Rattus norvegicus A-kinase anchor protein 13 (Akap13)

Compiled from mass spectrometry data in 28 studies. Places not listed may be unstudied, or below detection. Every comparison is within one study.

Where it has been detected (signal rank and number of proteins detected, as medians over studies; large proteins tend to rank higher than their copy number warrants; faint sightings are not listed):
spermatids	rank 700 of 4200 (1 study)
Sertoli cells	rank 890 of 4400 (1 study)
INS-1 832/13 cells	rank 800 of 3200 (1 study)
INS-1 cells	rank 1100 of 5000 (1 study)
spermatocytes	rank 1000 of 4300 (1 study)
INS-1E cells	rank 2000 of 10000 (1 study)
NR8383 cells	rank 1300 of 3700 (2 studies, 760 to 1800)
cardiomyocytes	rank 1300 of 3500 (4 studies, 510 to 2300)
neurointermediate lobe of pituitary	rank 2000 of 7400 (2 studies, 1100 to 2800)
NR8383 macrophages	rank 830 of 1300 (1 study)
primitive heart tube	rank 2100 of 7100 (1 study)
lung	rank 2300 of 7600 (2 studies, 1800 to 2800)
heart primordium	rank 2500 of 7200 (1 study)
right atrium	rank 2400 of 5700 (1 study)
heart	rank 2300 of 5400 (2 studies, 1900 to 2600)
left atrium	rank 2600 of 5600 (1 study)
PC12 cells	rank 2300 of 3900 (1 study)
left ventricle	rank 2900 of 5400 (1 study)
thymus	rank 2600 of 3800 (1 study)
R28 cells	rank 2900 of 4200 (1 study)
right ventricle	rank 3300 of 5300 (1 study)
testis	rank 3500 of 5600 (1 study)
bone marrow mesenchymal stromal cells	rank 4600 of 7300 (1 study)
kidney	rank 4900 of 7600 (2 studies, 4600 to 5200)

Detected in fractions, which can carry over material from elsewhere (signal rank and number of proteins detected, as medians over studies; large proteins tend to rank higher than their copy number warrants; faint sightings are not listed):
INS-1E cells, cytoplasm	rank 1100 of 6800 (1 study)

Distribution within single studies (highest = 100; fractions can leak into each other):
right atrium 100, left atrium 75, left ventricle 60, right ventricle 39
fractions of INS-1E cells: cytoplasm 100, whole 38, membranes 17, nucleus 7

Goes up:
ATG5 knockout vs wild type [rat PC12 cells (total cell lysate)]: 6.4× (n=3)
3D spheroid culture vs 2D monolayer culture [primary cells from DMBA-induced mammary tumours of female Wistar rats, expanded in culture]: 1.8× (n=5)

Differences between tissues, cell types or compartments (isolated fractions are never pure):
cytoplasm vs total lysate [Rattus norvegicus INS-1E cells]: 1.9× higher (n=3)
membrane fraction vs total lysate [Rattus norvegicus INS-1E cells]: 2.7× lower (n=3)
nucleus vs total lysate [Rattus norvegicus INS-1E cells]: 5.4× lower (n=3)
lung vs kidney [Rattus norvegicus]: 2.9× higher (n=4)
right atrium vs right ventricle [heart tissue of rats]: 2.5× higher (n=3)

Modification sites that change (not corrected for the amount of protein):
S1447 phosphorylation (F1M3G7): hyperosmotic stress vs untreated [differentiated rat L6 myotubes]: 2.7× higher (n=3)
S1450 phosphorylation (F1M3G7): DNP vs untreated [differentiated rat L6 myotubes]: 6.2× higher (n=4)
S1453 phosphorylation (F1M3G7): aripiprazole vs untreated [differentiated rat L6 myotubes]: 2.7× higher (n=4)
S1628 phosphorylation (F1M3G7): DNP vs untreated [differentiated rat L6 myotubes]: 1.9× higher (n=4)
S1628 phosphorylation (F1M3G7): aripiprazole vs untreated [differentiated rat L6 myotubes]: 2.1× higher (n=4)
S1628 phosphorylation (F1M3G7): hyperosmotic stress vs untreated [differentiated rat L6 myotubes]: 1.8× higher (n=3)
S1838 phosphorylation (F1M3G7): aripiprazole vs untreated [differentiated rat L6 myotubes]: 1.6× higher (n=4)
S1857 phosphorylation (F1M3G7): DNP vs untreated [differentiated rat L6 myotubes]: 2.1× lower (n=4)
S1857 phosphorylation (F1M3G7): hyperosmotic stress vs untreated [differentiated rat L6 myotubes]: 1.5× higher (n=3)
S1860 phosphorylation (F1M3G7): DNP vs untreated [differentiated rat L6 myotubes]: 1.6× lower (n=4)
S1860 phosphorylation (F1M3G7): TPA vs untreated [differentiated rat L6 myotubes]: 7.6× higher (n=3)
S2511 phosphorylation (F1M3G7): aripiprazole vs untreated [differentiated rat L6 myotubes]: 2.3× higher (n=4)
S2515 phosphorylation (F1M3G7): aripiprazole vs untreated [differentiated rat L6 myotubes]: 2.2× higher (n=4)
S2668 phosphorylation (F1M3G7): DNP vs untreated [differentiated rat L6 myotubes]: 4.1× lower (n=4)
S2668 phosphorylation (F1M3G7): aripiprazole vs untreated [differentiated rat L6 myotubes]: 4× lower (n=4)
S2671 phosphorylation (F1M3G7): DNP vs untreated [differentiated rat L6 myotubes]: 3.3× lower (n=4)
S2671 phosphorylation (F1M3G7): aripiprazole vs untreated [differentiated rat L6 myotubes]: 2.9× lower (n=4)
S2671 phosphorylation (F1M3G7): hyperosmotic stress vs untreated [differentiated rat L6 myotubes]: 1.8× higher (n=3)
S2676 phosphorylation (F1M3G7): aripiprazole vs untreated [differentiated rat L6 myotubes]: 4.9× lower (n=4)
S770 phosphorylation (F1M3G7): DNP vs untreated [differentiated rat L6 myotubes]: quantified only in DNP (n=4)
S770 phosphorylation (F1M3G7): TPA vs untreated [differentiated rat L6 myotubes]: 5.3× higher (n=3)
S770 phosphorylation (F1M3G7): hyperosmotic stress vs untreated [differentiated rat L6 myotubes]: 5.6× higher (n=3)